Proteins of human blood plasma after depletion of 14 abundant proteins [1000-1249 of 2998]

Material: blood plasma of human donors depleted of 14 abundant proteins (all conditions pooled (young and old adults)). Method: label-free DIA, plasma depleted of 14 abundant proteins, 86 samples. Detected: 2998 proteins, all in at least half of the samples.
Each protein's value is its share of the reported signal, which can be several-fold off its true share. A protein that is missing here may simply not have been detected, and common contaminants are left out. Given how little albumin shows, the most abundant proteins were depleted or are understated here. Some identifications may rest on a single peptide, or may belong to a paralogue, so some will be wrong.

1000. PRR14L, Protein PRR14L  2.9 ppm
1001. NIF3L1, NIF3-like protein 1  2.9 ppm
1002. GFRA2, GDNF family receptor alpha-2  2.9 ppm
1003. TEK, Angiopoietin-1 receptor  2.9 ppm
1004. RGS18, Regulator of G-protein signaling 18  2.9 ppm
1005. PDCD6IP, Programmed cell death 6-interacting protein  2.8 ppm
1006. LAP3, Cytosol aminopeptidase  2.8 ppm
1007. NAP1L1, Nucleosome assembly protein 1-like 1  2.8 ppm
1008. REG3A, Regenerating islet-derived protein 3-alpha  2.8 ppm
1009. FREM2, FRAS1-related extracellular matrix protein 2  2.8 ppm
1010. LILRA6, Leukocyte immunoglobulin-like receptor subfamily A member 6  2.8 ppm
1011. ADH1B, All-trans-retinol dehydrogenase [NAD(+)] ADH1B  2.8 ppm
1012. EEF2, Elongation factor 2  2.8 ppm
1013. DDX19A/DDX19B, ATP-dependent RNA helicase DDX19A  2.8 ppm, seen in 84 of 86
1014. PTX3, Pentraxin-related protein PTX3  2.8 ppm
1015. HMCN1, Hemicentin-1  2.8 ppm
1016. PLXDC1, Plexin domain-containing protein 1  2.8 ppm
1017. ANTXR2, Anthrax toxin receptor 2  2.8 ppm
1018. EIF4H, Eukaryotic translation initiation factor 4H  2.8 ppm
1019. ALDH1A1, Aldehyde dehydrogenase 1A1  2.8 ppm
1020. PRKACB, cAMP-dependent protein kinase catalytic subunit beta  2.7 ppm
1021. ENPP1, Ectonucleotide pyrophosphatase/phosphodiesterase family member 1  2.7 ppm
1022. TNN, Tenascin-N  2.7 ppm
1023. ME1, NADP-dependent malic enzyme  2.7 ppm
1024. FGFBP2, Fibroblast growth factor-binding protein 2  2.7 ppm
1025. IFNAR2, Interferon alpha/beta receptor 2  2.7 ppm
1026. ITGA7, Integrin alpha-7  2.7 ppm
1027. METAP2, Methionine aminopeptidase 2  2.7 ppm, seen in 83 of 86
1028. CTHRC1, Collagen triple helix repeat-containing protein 1  2.7 ppm
1029. SERPINE1, Plasminogen activator inhibitor 1  2.7 ppm
1030. SH3BGRL, Adapter SH3BGRL  2.7 ppm
1031. LECT2, Leukocyte cell-derived chemotaxin-2  2.7 ppm, seen in 85 of 86
1032. AKR1B1, Aldo-keto reductase family 1 member B1  2.7 ppm
1033. MT2A/MT1G/MT1X, Metallothionein-2  2.7 ppm
1034. NDST1, Bifunctional heparan sulfate N-deacetylase/N-sulfotransferase 1  2.7 ppm
1035. EEF1B2, Elongation factor 1-beta  2.7 ppm
1036. ARF3/ARF1, ADP-ribosylation factor 3  2.7 ppm
1037. HSPA4, Heat shock 70 kDa protein 4  2.7 ppm
1038. FAT1, Protocadherin Fat 1  2.7 ppm
1039. RGMA, Repulsive guidance molecule A  2.7 ppm
1040. GGT7, Glutathione hydrolase 7  2.6 ppm
1041. PTPN6, Tyrosine-protein phosphatase non-receptor type 6  2.6 ppm
1042. PDE5A, cGMP-specific 3',5'-cyclic phosphodiesterase  2.6 ppm
1043. KDR, Vascular endothelial growth factor receptor 2  2.6 ppm
1044. FCAMR, High affinity immunoglobulin alpha and immunoglobulin mu Fc receptor  2.6 ppm
1045. PTPRD, Receptor-type tyrosine-protein phosphatase delta  2.6 ppm
1046. PRPS1, Ribose-phosphate pyrophosphokinase 1  2.6 ppm
1047. CDH19, Cadherin-19  2.6 ppm
1048. NAXE, NAD(P)H-hydrate epimerase  2.6 ppm
1049. DNAJC3, DnaJ homolog subfamily C member 3  2.6 ppm
1050. MFAP2, Microfibrillar-associated protein 2  2.6 ppm, seen in 85 of 86
1051. ANXA1, Annexin A1  2.6 ppm
1052. PPM1A, Protein phosphatase 1A  2.6 ppm
1053. FITM1, Fat storage-inducing transmembrane protein 1  2.6 ppm
1054. VAMP7, Vesicle-associated membrane protein 7  2.6 ppm, seen in 85 of 86
1055. UBE2V1, Ubiquitin-conjugating enzyme E2 variant 1  2.6 ppm, seen in 82 of 86
1056. HBA1, Hemoglobin subunit alpha  2.6 ppm
1057. CHRDL2, Chordin-like protein 2  2.6 ppm
1058. FTL, Ferritin light chain  2.6 ppm
1059. VAPA, Vesicle-associated membrane protein-associated protein A  2.6 ppm
1060. GRAP2, GRB2-related adapter protein 2  2.6 ppm
1061. C1QTNF1, Complement C1q tumor necrosis factor-related protein 1  2.6 ppm
1062. PGC, Gastricsin  2.6 ppm
1063. WFIKKN2, WAP, Kazal, immunoglobulin, Kunitz and NTR domain-containing protein 2  2.5 ppm
1064. PPP1CA, Serine/threonine-protein phosphatase PP1-alpha catalytic subunit  2.5 ppm
1065. DNM1L, Dynamin-1-like protein  2.5 ppm
1066. CDON, Cell adhesion molecule-related/down-regulated by oncogenes  2.5 ppm
1067. GDF2, Growth/differentiation factor 2  2.5 ppm
1068. PDLIM7, PDZ and LIM domain protein 7  2.5 ppm
1069. ITGA2, Integrin alpha-2  2.5 ppm
1070. SERPINB2, Plasminogen activator inhibitor 2  2.5 ppm, seen in 59 of 86
1071. CYFIP1, Cytoplasmic FMR1-interacting protein 1  2.5 ppm
1072. CASP3, Caspase-3  2.5 ppm, seen in 85 of 86
1073. CCL24, C-C motif chemokine 24  2.5 ppm, seen in 74 of 86
1074. SDF4, 45 kDa calcium-binding protein  2.5 ppm
1075. PLIN3, Perilipin-3  2.5 ppm
1076. MANSC1, MANSC domain-containing protein 1  2.5 ppm, seen in 85 of 86
1077. PRAP1, Proline-rich acidic protein 1  2.5 ppm
1078. IGFBP1, Insulin-like growth factor-binding protein 1  2.5 ppm, seen in 85 of 86
1079. DUSP3, Dual specificity protein phosphatase 3  2.5 ppm
1080. VMO1, Vitelline membrane outer layer protein 1 homolog  2.5 ppm, seen in 85 of 86
1081. PPP1R7, Protein phosphatase 1 regulatory subunit 7  2.5 ppm
1082. CTRC, Chymotrypsin-C  2.5 ppm, seen in 85 of 86
1083. NUCB1, Nucleobindin-1  2.5 ppm
1084. HMBS, Porphobilinogen deaminase  2.5 ppm
1085. PKDCC, Extracellular tyrosine-protein kinase PKDCC  2.5 ppm
1086. LILRB2, Leukocyte immunoglobulin-like receptor subfamily B member 2  2.5 ppm
1087. IGLL5, Immunoglobulin lambda-like polypeptide 5  2.4 ppm, seen in 82 of 86
1088. ITGA1, Integrin alpha-1  2.4 ppm
1089. MPST, 3-mercaptopyruvate sulfurtransferase  2.4 ppm
1090. UBA7, Ubiquitin-like modifier-activating enzyme 7  2.4 ppm
1091. CAPNS1, Calpain small subunit 1  2.4 ppm
1092. CDV3, Protein CDV3 homolog  2.4 ppm
1093. HEBP1, Heme-binding protein 1  2.4 ppm
1094. BTK, Tyrosine-protein kinase BTK  2.4 ppm
1095. TGFB1, Transforming growth factor beta-1 proprotein  2.4 ppm
1096. UROD, Uroporphyrinogen decarboxylase  2.4 ppm
1097. WDR44, WD repeat-containing protein 44  2.4 ppm
1098. ACP5, Tartrate-resistant acid phosphatase type 5  2.4 ppm
1099. PSMB7, Proteasome subunit beta type-7  2.4 ppm
1100. IMPA1, Inositol monophosphatase 1  2.4 ppm
1101. PPIP5K2, Inositol hexakisphosphate and diphosphoinositol-pentakisphosphate kinase 2  2.4 ppm, seen in 74 of 86
1102. DLL1, Delta-like protein 1  2.4 ppm
1103. KYNU, Kynureninase  2.4 ppm
1104. STX7, Syntaxin-7  2.4 ppm
1105. ADGRE5, Adhesion G protein-coupled receptor E5  2.4 ppm
1106. PSMB9, Proteasome subunit beta type-9  2.4 ppm
1107. SERPINB9, Serpin B9  2.4 ppm
1108. PSME2, Proteasome activator complex subunit 2  2.4 ppm
1109. SEPTIN11, Septin-11  2.4 ppm
1110. CLC, Galectin-10  2.4 ppm
1111. ITM2B, Integral membrane protein 2B  2.4 ppm
1112. NSFL1C, NSFL1 cofactor p47  2.4 ppm
1113. TCN1, Transcobalamin-1  2.4 ppm
1114. RAD23B, UV excision repair protein RAD23 homolog B  2.4 ppm
1115. GCLC, Glutamate--cysteine ligase catalytic subunit  2.4 ppm
1116. PNLIP, Pancreatic triacylglycerol lipase  2.4 ppm
1117. SORD, Sorbitol dehydrogenase  2.4 ppm
1118. PSMD3, 26S proteasome non-ATPase regulatory subunit 3  2.4 ppm
1119. GSTM2, Glutathione S-transferase Mu 2  2.4 ppm
1120. HSPBP1, Hsp70-binding protein 1  2.4 ppm, seen in 80 of 86
1121. GUSB, Beta-glucuronidase  2.4 ppm
1122. RGS10, Regulator of G-protein signaling 10  2.4 ppm
1123. IGHV3-73, Immunoglobulin heavy variable 3-73  2.3 ppm
1124. GLOD4, Glyoxalase domain-containing protein 4  2.3 ppm
1125. ENO2, Gamma-enolase  2.3 ppm
1126. P0DOX3, Immunoglobulin delta heavy chain  2.3 ppm, seen in 77 of 86
1127. TMEM132C, Transmembrane protein 132C  2.3 ppm
1128. AKR7A2, Aflatoxin B1 aldehyde reductase member 2  2.3 ppm
1129. KLK6, Kallikrein-6  2.3 ppm
1130. TUBB8, Tubulin beta-8 chain  2.3 ppm, seen in 61 of 86
1131. THBS3, Thrombospondin-3  2.3 ppm
1132. ENO3, Beta-enolase  2.3 ppm
1133. CPD, Carboxypeptidase D  2.3 ppm
1134. EIF4A1, Eukaryotic initiation factor 4A-I  2.3 ppm
1135. MADCAM1, Mucosal addressin cell adhesion molecule 1  2.3 ppm
1136. NRCAM, Neuronal cell adhesion molecule  2.3 ppm
1137. YARS1, Tyrosine--tRNA ligase, cytoplasmic  2.3 ppm
1138. PLXND1, Plexin-D1  2.3 ppm
1139. PDIA4, Protein disulfide-isomerase A4  2.3 ppm
1140. MSTN, Growth/differentiation factor 8  2.2 ppm
1141. ATP1B1, Sodium/potassium-transporting ATPase subunit beta-1  2.2 ppm
1142. QDPR, Dihydropteridine reductase  2.2 ppm
1143. RANBP1, Ran-specific GTPase-activating protein  2.2 ppm, seen in 85 of 86
1144. CZIB, CXXC motif containing zinc binding protein  2.2 ppm
1145. IGLV7-43, Immunoglobulin lambda variable 7-43  2.2 ppm, seen in 83 of 86
1146. OLFML1, Olfactomedin-like protein 1  2.2 ppm
1147. ROBO1, Roundabout homolog 1  2.2 ppm
1148. ATP6V1A, V-type proton ATPase catalytic subunit A  2.2 ppm
1149. CANX, Calnexin  2.2 ppm
1150. OLFML2A, Olfactomedin-like protein 2A  2.2 ppm
1151. TPT1, Translationally-controlled tumor protein  2.2 ppm
1152. AMPD2, AMP deaminase 2  2.2 ppm
1153. ACO1, Cytoplasmic aconitate hydratase  2.2 ppm
1154. PLXNA1, Plexin-A1  2.2 ppm
1155. SEZ6L, Seizure 6-like protein  2.2 ppm
1156. DPYSL2, Dihydropyrimidinase-related protein 2  2.1 ppm
1157. MGAT5, Alpha-1,6-mannosylglycoprotein 6-beta-N-acetylglucosaminyltransferase A  2.1 ppm
1158. CLTC, Clathrin heavy chain 1  2.1 ppm
1159. CD34, Hematopoietic progenitor cell antigen CD34  2.1 ppm, seen in 84 of 86
1160. IL1R1, Interleukin-1 receptor type 1  2.1 ppm
1161. RHOA, Transforming protein RhoA  2.1 ppm
1162. CILP, Cartilage intermediate layer protein 1  2.1 ppm
1163. DIAPH1, Protein diaphanous homolog 1  2.1 ppm
1164. GBA1, Lysosomal acid glucosylceramidase  2.1 ppm
1165. IGKV3-15, Immunoglobulin kappa variable 3-15  2.1 ppm, seen in 76 of 86
1166. CEMIP, Cell migration-inducing and hyaluronan-binding protein  2.1 ppm
1167. IGKV3D-11/IGKV3-11, Immunoglobulin kappa variable 3D-11  2.1 ppm, seen in 84 of 86
1168. ADAMDEC1, ADAM DEC1  2.1 ppm
1169. SCG3, Secretogranin-3  2.1 ppm
1170. GLRX3, Glutaredoxin-3  2.1 ppm
1171. SRC, Proto-oncogene tyrosine-protein kinase Src  2.1 ppm
1172. PRNP, Major prion protein  2.1 ppm
1173. SEMA4C, Semaphorin-4C  2.1 ppm
1174. YES1, Tyrosine-protein kinase Yes  2.1 ppm
1175. RAB6A, Ras-related protein Rab-6A  2.1 ppm
1176. FAM107B, Protein FAM107B  2.1 ppm, seen in 72 of 86
1177. TPSB2/TPSAB1, Tryptase beta-2  2.1 ppm
1178. LRP11, Low-density lipoprotein receptor-related protein 11  2 ppm
1179. ADGRA3, Adhesion G protein-coupled receptor A3  2 ppm
1180. RTN4R, Reticulon-4 receptor  2 ppm
1181. TXNRD1, Thioredoxin reductase 1, cytoplasmic  2 ppm
1182. SDK2, Protein sidekick-2  2 ppm
1183. NAP1L4, Nucleosome assembly protein 1-like 4  2 ppm
1184. GOLM2, Protein GOLM2  2 ppm
1185. FYB1, FYN-binding protein 1  2 ppm
1186. DDX1, ATP-dependent RNA helicase DDX1  2 ppm, seen in 84 of 86
1187. FBLN7, Fibulin-7  2 ppm
1188. USP15, Ubiquitin carboxyl-terminal hydrolase 15  2 ppm
1189. PABPC1, Polyadenylate-binding protein 1  2 ppm
1190. MPP1, 55 kDa erythrocyte membrane protein  2 ppm
1191. CCT5, T-complex protein 1 subunit epsilon  2 ppm
1192. PLXNB3, Plexin-B3  2 ppm, seen in 79 of 86
1193. DTD1, D-aminoacyl-tRNA deacylase 1  2 ppm
1194. LRRN1, Leucine-rich repeat neuronal protein 1  2 ppm
1195. PDLIM5, PDZ and LIM domain protein 5  2 ppm
1196. RAB1B, Ras-related protein Rab-1B  2 ppm
1197. FGFR4, Fibroblast growth factor receptor 4  2 ppm
1198. CRYZ, Quinone oxidoreductase  2 ppm
1199. TINAG, Tubulointerstitial nephritis antigen  2 ppm, seen in 79 of 86
1200. SH3BGRL2, SH3 domain-binding glutamic acid-rich-like protein 2  1.9 ppm
1201. CADM4, Cell adhesion molecule 4  1.9 ppm
1202. EMILIN3, EMILIN-3  1.9 ppm
1203. CSK, Tyrosine-protein kinase CSK  1.9 ppm
1204. ANXA6, Annexin A6  1.9 ppm
1205. LZIC, Protein LZIC  1.9 ppm
1206. GPX7, Glutathione peroxidase 7  1.9 ppm, seen in 60 of 86
1207. MYL9, Myosin regulatory light polypeptide 9  1.9 ppm, seen in 83 of 86
1208. CELA3A, Chymotrypsin-like elastase family member 3A  1.9 ppm
1209. GSPT2, Eukaryotic peptide chain release factor GTP-binding subunit ERF3B  1.9 ppm
1210. PACSIN2, Protein kinase C and casein kinase substrate in neurons protein 2  1.9 ppm
1211. CSF2RA, Granulocyte-macrophage colony-stimulating factor receptor subunit alpha  1.9 ppm
1212. PTPRC, Receptor-type tyrosine-protein phosphatase C  1.9 ppm
1213. SLTM, SAFB-like transcription modulator  1.9 ppm, seen in 77 of 86
1214. BGN, Biglycan  1.9 ppm
1215. IGHV6-1, Immunoglobulin heavy variable 6-1  1.9 ppm, seen in 58 of 86
1216. DPM3, Dolichol-phosphate mannosyltransferase subunit 3  1.9 ppm
1217. CHID1, Chitinase domain-containing protein 1  1.9 ppm
1218. CHST12, Carbohydrate sulfotransferase 12  1.9 ppm
1219. ELANE, Neutrophil elastase  1.9 ppm
1220. ACAN, Aggrecan core protein  1.9 ppm
1221. OLA1, Obg-like ATPase 1  1.9 ppm
1222. LEP, Leptin  1.8 ppm, seen in 81 of 86
1223. VEGFC, Vascular endothelial growth factor C  1.8 ppm
1224. UBE2D3/UBE2D2, Ubiquitin-conjugating enzyme E2 D3  1.8 ppm, seen in 84 of 86
1225. LRRFIP2, Leucine-rich repeat flightless-interacting protein 2  1.8 ppm, seen in 84 of 86
1226. CD1C, T-cell surface glycoprotein CD1c  1.8 ppm
1227. CLN5, Bis(monoacylglycero)phosphate synthase CLN5  1.8 ppm
1228. NCK2, Cytoplasmic protein NCK2  1.8 ppm
1229. ITLN1, Intelectin-1  1.8 ppm
1230. SEPTIN6, Septin-6  1.8 ppm, seen in 84 of 86
1231. MGAT2, Alpha-1,6-mannosyl-glycoprotein 2-beta-N-acetylglucosaminyltransferase  1.8 ppm
1232. MAT2A, S-adenosylmethionine synthase isoform type-2  1.8 ppm
1233. TREH, Trehalase  1.8 ppm, seen in 85 of 86
1234. EIF2S3, Eukaryotic translation initiation factor 2 subunit 3  1.8 ppm
1235. FDPS, Farnesyl pyrophosphate synthase  1.8 ppm
1236. AP1M1, AP-1 complex subunit mu-1  1.8 ppm, seen in 85 of 86
1237. FBXO7, F-box only protein 7  1.8 ppm, seen in 84 of 86
1238. SIRPB1, Signal-regulatory protein beta-1  1.8 ppm
1239. ECI1, Enoyl-CoA delta isomerase 1, mitochondrial  1.8 ppm
1240. CCDC9B, Coiled-coil domain-containing protein 9B  1.8 ppm, seen in 45 of 86
1241. SPN, Leukosialin  1.8 ppm
1242. UGGT1, UDP-glucose:glycoprotein glucosyltransferase 1  1.8 ppm
1243. GSTA1/GSTA2, Glutathione S-transferase A1  1.8 ppm
1244. EIF6, Eukaryotic translation initiation factor 6  1.8 ppm, seen in 60 of 86
1245. CCT2, T-complex protein 1 subunit beta  1.8 ppm
1246. PGM2, Phosphopentomutase  1.8 ppm
1247. PLS3, Plastin-3  1.8 ppm
1248. CEMIP2, Cell surface hyaluronidase CEMIP2  1.8 ppm
1249. THOP1, Thimet oligopeptidase  1.8 ppm